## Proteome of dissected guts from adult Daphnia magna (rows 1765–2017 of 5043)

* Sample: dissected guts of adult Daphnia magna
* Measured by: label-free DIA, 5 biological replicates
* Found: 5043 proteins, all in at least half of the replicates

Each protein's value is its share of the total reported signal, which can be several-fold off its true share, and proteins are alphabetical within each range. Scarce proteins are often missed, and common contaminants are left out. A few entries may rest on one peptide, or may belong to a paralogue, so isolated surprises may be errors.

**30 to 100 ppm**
* Retinol dehydrogenase 12 (APZ42_001585)
* DNA damage-binding protein 1 (APZ42_001590)
* Vacuolar protein sorting-associated protein 28 homolog (APZ42_001740)
* Uncharacterized protein (APZ42_001787)
* Serine/threonine-protein phosphatase 6 regulatory subunit 3 (APZ42_001837)
* Glycoside hydrolase family 31 TIM barrel domain-containing protein (APZ42_001975)
* Putative Transgelin (APZ42_002570)
* Vitellogenin domain-containing protein (APZ42_002789)
* Putative 6-phosphofructokinase (APZ42_002843)
* C-type lectin domain-containing protein (APZ42_004094)
* DUF1943 domain-containing protein (APZ42_004153)
* C1q domain-containing protein (APZ42_004413)
* Uncharacterized protein (APZ42_005178)
* Uncharacterized protein (APZ42_005737)
* Uncharacterized protein (APZ42_006201)
* Uncharacterized protein (APZ42_006324)
* Uncharacterized protein (APZ42_007448)
* Uncharacterized protein (APZ42_007600)
* Helicase c-terminal domain containing protein (APZ42_008627)
* Zinc carboxypeptidase A 1 (APZ42_008670)
* Choline-phosphate cytidylyltransferase B (APZ42_011034)
* LA-related protein 1 (APZ42_011331)
* Septin (APZ42_011341)
* Neither inactivation nor afterpotential protein C (APZ42_011379)
* Disulfide-isomerase A5 (APZ42_011462)
* Cyanophycinase (APZ42_011477)
* Serine hydrolase 2-like protein (APZ42_011689)
* RING-type domain-containing protein (APZ42_011692)
* Neuroglobin (APZ42_011696)
* Putative Canopy 3 protein (APZ42_011736)
* Clustered mitochondria protein homolog (APZ42_011796)
* Non-specific serine/threonine protein kinase (APZ42_011802)
* Methionine adenosyltransferase 2 subunit beta (APZ42_011833)
* Tubulin-specific chaperone D (APZ42_011853)
* Alpha-mannosidase (APZ42_011854)
* DNA-directed RNA polymerase II subunit RPB3 (APZ42_012093)
* Proteasome activator complex subunit (APZ42_012136)
* ATP-binding cassette sub-family F member (APZ42_012358)
* Importin subunit alpha (APZ42_012380)
* Chromobox protein (APZ42_012468)
* Trafficking protein particle complex subunit (APZ42_012670)
* Histone deacetylase (APZ42_012709)
* Putative Serine/threonine-protein kinase 24 (APZ42_012732)
* polymerase delta-interacting protein (APZ42_012800)
* Apolipophorins (APZ42_012836)
* Orcokinin peptide-like protein (APZ42_012867)
* Vesicle-associated membrane protein 8 (APZ42_012929)
* Protein LLP (APZ42_013217)
* CKLF MARVEL transmembrane domain-containing protein 4 (APZ42_013413)
* Casein kinase I (APZ42_013655)
* Nidogen-1 (APZ42_013793)
* Uncharacterized protein (APZ42_013796)
* Polypeptide N-acetylgalactosaminyltransferase (APZ42_013797)
* Thioredoxin-related transmembrane protein 1 (APZ42_013804)
* Uncharacterized protein (APZ42_014176)
* Transcription factor A, mitochondrial (APZ42_014239)
* Ras-related protein Rab-35 (APZ42_014248)
* Mitochondrial import inner membrane translocase subunit Tim10 (APZ42_014298)
* UDP-glucuronosyltransferase (APZ42_014349)
* 60S ribosomal protein L7a (APZ42_014700)
* WH2 domain-containing protein (APZ42_014771)
* Proteasome inhibitor PI31 subunit (APZ42_014874)
* Aminopeptidase N (APZ42_014897)
* Glucose 1,6-bisphosphate synthase (APZ42_014911)
* Non-specific serine/threonine protein kinase (APZ42_014946)
* Pyridoxal phosphate homeostasis protein (APZ42_015098)
* Dolichyl-diphosphooligosaccharide--protein glycosyltransferase subunit KCP2 (APZ42_015151)
* Ribonuclease kappa (APZ42_015157)
* Phosphatidate phosphatase (APZ42_015220)
* Peptide-methionine (S)-S-oxide reductase (APZ42_015338)
* Endonuclease_NS domain-containing protein (APZ42_015428)
* ANK_REP_REGION domain-containing protein (APZ42_015473)
* Cerebral cavernous malformation 3 (APZ42_015555)
* Cral/trio domain-containing protein (APZ42_015791)
* Inactive hydroxysteroid dehydrogenase protein 1 (APZ42_015984)
* Serine threonine-protein kinase (APZ42_016112)
* PDZ and LIM domain protein (APZ42_016297)
* Secreted frizzled-related protein (APZ42_016802)
* Mitogen-activated protein kinase (APZ42_016916)
* Pre-mRNA-splicing factor SPF27 (APZ42_016921)
* Tyrosine-protein kinase (APZ42_016993)
* Sorting nexin-2 (APZ42_017011)
* Arginine methyltransferase 3 (APZ42_017013)
* Uncharacterized protein (APZ42_017147)
* Chymotrypsin protease CTRL-1-like protein (APZ42_017219)
* C1q domain-containing protein (APZ42_017452)
* Complement C1q subcomponent subunit B-like protein (APZ42_017605)
* RNA helicase (APZ42_017641)
* Putative cTAGE family member 5 (APZ42_017724)
* COP9 signalosome complex subunit 4 (APZ42_017804)
* Oxidation resistance protein 1 (APZ42_017870)
* Transmembrane protease serine 9 (APZ42_017926)
* Putative Pleckstrin domain-containing family J member 1 (APZ42_018048)
* Tetratricopeptide repeat protein (APZ42_018182)
* Protein kinase domain-containing protein (APZ42_018188)
* Ensconsin (APZ42_018282)
* Micronuclear linker histone polyprotein (APZ42_018351)
* Acetyl-coenzyme A synthetase (APZ42_018401)
* Serine palmitoyltransferase 2 (APZ42_018610)
* Peptidyl-prolyl cis-trans isomerase (APZ42_018805)
* Chitin-binding type-2 domain-containing protein (APZ42_018841)
* LIM zinc-binding domain-containing protein (APZ42_018964)
* Glycerol-3-phosphate dehydrogenase (APZ42_019186)
* Protein YIPF (APZ42_019265)
* Plexin domain-containing protein 1 (APZ42_019392)
* C2H2-type domain-containing protein (APZ42_019441)
* Enhancer of sevenless 2B protein (APZ42_019443)
* Polypeptide N-acetylgalactosaminyltransferase (APZ42_019492)
* 1,2-dihydroxy-3-keto-5-methylthiopentene dioxygenase (APZ42_019650)
* Phosphatidylinositide phosphatase SAC1 (APZ42_019862)
* Midline fasciclin (APZ42_019897)
* Golgi-associated plant pathogenesis-related protein 1 (APZ42_020245)
* Adenylosuccinate lyase (APZ42_020550)
* Putative Adrenodoxin (APZ42_020576)
* Putative EH domain-containing protein 2 (APZ42_020640)
* Hydroxymethylglutaryl-CoA lyase (APZ42_020644)
* Immediate early response 3-interacting protein 1 (APZ42_020655)
* Caspase-1 (APZ42_020714)
* 2-oxoisovalerate dehydrogenase subunit alpha (APZ42_020915)
* Translation initiation factor eIF-2B subunit delta (APZ42_020924)
* Membrane glycoprotein lig-1 (APZ42_021042)
* Neogenin (APZ42_021232)
* Cystatin-B (APZ42_021360)
* Peptidyl-prolyl cis-trans isomerase 1 (APZ42_021542)
* Ferric-chelate reductase 1 (APZ42_021641)
* Membrane glycoprotein lig-1 (APZ42_021701)
* Eukaryotic translation initiation factor 2A (APZ42_021938)
* Phosphoinositide phospholipase C (APZ42_022103)
* N-acetylgalactosamine kinase (APZ42_022375)
* Phosphoribosyl pyrophosphate synthase-associated protein (APZ42_022509)
* ABC transporter glutamine-binding protein GlnH (APZ42_022745)
* BCL2-associated athanogene 6 (APZ42_022859)
* Putative Bruno-3 (APZ42_022865)
* Glutathione S transferase D11 (APZ42_022975)
* Phospholipase D3 (APZ42_023016)
* Microsomal prostaglandin E synthase 2 (APZ42_023164)
* U1 small nuclear ribonucleoprotein 70 kDa (APZ42_023324)
* Putative Nucleolar protein c7b (APZ42_023384)
* Nuclear pore membrane glycoprotein (APZ42_023435)
* Non-specific serine/threonine protein kinase (APZ42_023447)
* 1-alkyl-2-acetylglycerophosphocholine esterase (APZ42_023625)
* Calpain-3 (APZ42_023705)
* Transmembrane protein 120A (APZ42_023707)
* Putative XIAP-associated factor 1 (APZ42_023711)
* Thrombospondin (APZ42_023741)
* Pumilio domain-containing protein (APZ42_023871)
* Glyoxylate reductase/hydroxypyruvate reductase (APZ42_024015)
* Uncharacterized protein (APZ42_024196)
* ER membrane protein complex subunit (APZ42_024204)
* Ferritin (APZ42_024540)
* Alpha-methylacyl-CoA racemase (APZ42_024659)
* C-factor (APZ42_024870)
* Uncharacterized protein (APZ42_024960)
* Dihydrolipoamide acetyltransferase component of pyruvate dehydrogenase complex (APZ42_025146)
* Uncharacterized protein (APZ42_025458)
* Cytosolic Fe-S cluster assembly factor NUBP1 homolog (APZ42_025542)
* Torsin-like protein (APZ42_025860)
* Neurexin IV (APZ42_025862)
* Sodium/glucose cotransporter (APZ42_025901)
* alpha-1,2-Mannosidase (APZ42_026053)
* 3-chlorobenzoate-3,4-dioxygenase oxygenase subunit (APZ42_026057)
* Methionine aminopeptidase (APZ42_026106)
* ATP-binding cassette sub-family G member 2 (APZ42_026114)
* EMI domain-containing 1-like protein (APZ42_026156)
* PRA1 family protein (APZ42_026226)
* Caspase Dronc (APZ42_026239)
* Inactive caspase-12 (APZ42_026254)
* Mannose-1-phosphate guanyltransferase beta (APZ42_026288)
* ER membrane protein complex subunit 1 (APZ42_026290)
* Cullin-associated NEDD8-dissociated protein 1 (APZ42_026488)
* Phosphoglycolate phosphatase (APZ42_026548)
* Group XV phospholipase A2 (APZ42_026623)
* ATP-dependent Clp protease ATP-binding subunit clpX, mitochondrial-like protein (APZ42_026727)
* SUMO-conjugating enzyme UBC9 (APZ42_026730)
* Puff-specific protein Bx42 (APZ42_026768)
* Myosin-Ie (APZ42_026856)
* DUF2452 domain-containing protein (APZ42_026866)
* Glutamine gamma-glutamyltransferase Z (APZ42_026889)
* YDG domain-containing protein (APZ42_026932)
* Major facilitator superfamily domain-containing protein 8 (APZ42_026980)
* Protein LSM14 B (APZ42_027184)
* Cytochrome P450 27C1 (APZ42_027193)
* Putative Adhesion G protein-coupled receptor E2 (APZ42_027294)
* E3 ubiquitin-protein ligase (APZ42_027334)
* V-type proton ATPase subunit (APZ42_027374)
* Argonaute-2 (APZ42_027415)
* Putative Splicing factor 3B subunit 2 (APZ42_027607)
* Ribonucleoside-diphosphate reductase (APZ42_027762)
* Carboxylic ester hydrolase (APZ42_028198)
* Methanethiol oxidase (APZ42_028278)
* Laminin subunit beta-1 (APZ42_028279)
* Ubiquitin-like modifier-activating enzyme 5 (APZ42_028283)
* Kinesin light chain (APZ42_028320)
* Uncharacterized protein (APZ42_028528)
* Lanosterol 14-alpha demethylase (APZ42_028687)
* Fermitin 2 (APZ42_029150)
* N-acetylgalactosaminide beta-1,3-galactosyltransferase (APZ42_029212)
* VASt domain-containing protein (APZ42_029342)
* C1q domain-containing protein (APZ42_029463)
* Deoxyhypusine hydroxylase (APZ42_029509)
* Low molecular weight phosphotyrosine protein phosphatase (APZ42_029539)
* Retinol dehydrogenase 14 (APZ42_029598)
* Class b scavenger receptor cd36 domain (APZ42_029599)
* Polypeptide N-acetylgalactosaminyltransferase (APZ42_029900)
* WD repeat-containing protein 61 (APZ42_029902)
* Chloride channel protein (APZ42_030506)
* BSD domain-containing protein (APZ42_030509)
* Acyl-coenzyme A thioesterase (APZ42_030526)
* 4-alpha-glucanotransferase (APZ42_030616)
* Krueppel factor 4/sw-like protein (APZ42_030752)
* Adiponectin receptor protein (APZ42_030785)
* U1-type domain-containing protein (APZ42_030816)
* Uncharacterized protein (APZ42_030902)
* Ras suppressor protein (APZ42_031265)
* FoP_duplication domain-containing protein (APZ42_031329)
* Glycogen [starch] synthase (APZ42_031388)
* Programmed cell death protein 6 (APZ42_031428)
* ERO1 alpha-like protein (APZ42_031700)
* Late endosomal/lysosomal adaptor and MAPK and MTOR activator 4 (APZ42_032071)
* Pyridoxal 5'-phosphate synthase (APZ42_032142)
* Mitochondrial pyruvate carrier (APZ42_032154)
* Ankyrin repeat and SOCS box protein 3 (APZ42_032336)
* MICOS complex subunit MIC10 (APZ42_032349)
* Signal sequence receptor subunit alpha (APZ42_032403)
* Dystrophin-like protein (APZ42_032597)
* Dystrobrevin alpha (APZ42_032601)
* Sec1 family domain-containing protein (APZ42_032780)
* DNA damage-binding protein 1 (APZ42_032823)
* VWFA domain-containing protein (APZ42_033003)
* Mitochondrial import inner membrane translocase subunit TIM44 (APZ42_033070)
* Late endosomal/lysosomal adaptor and MAPK and MTOR activator 1 (APZ42_033264)
* Glia maturation factor (APZ42_033289)
* Mitochondrial import receptor subunit TOM22 homolog (APZ42_033479)
* Proteasome subunit beta (APZ42_033484)
* Glyco_transf_20 domain-containing protein (APZ42_033729)
* CUB domain-containing protein (APZ42_033829)
* Methionine--tRNA ligase (APZ42_033982)
* Calcium-transporting ATPase (APZ42_034048)
* DNA helicase (APZ42_034246)
* U5 small nuclear ribonucleoprotein 40 kDa protein (APZ42_034342)
* Iron-sulfur cluster assembly enzyme ISCU (APZ42_034482)
* EOG090X00QE (EOG090X00QE)
* E3 UFM1-protein ligase 1 homolog (EOG090X0267)
* Mannosyltransferase (EOG090X04MD)
* deoxyhypusine synthase (EOG090X07TT)
* EOG090X09U7 (EOG090X09U7)
* Phosphomannomutase (EOG090X0BFR)
* EOG090X0CQA (EOG090X0CQA)
* ADP-ribosylation factor protein 8B-A (EOG090X0DLH)
* Sorting nexin-3 (EOG090X0GN3)
* EOG090X0HTT (EOG090X0HTT)
* Prefoldin subunit 4 (EOG090X0JBP)
* MRP1 (mrp1)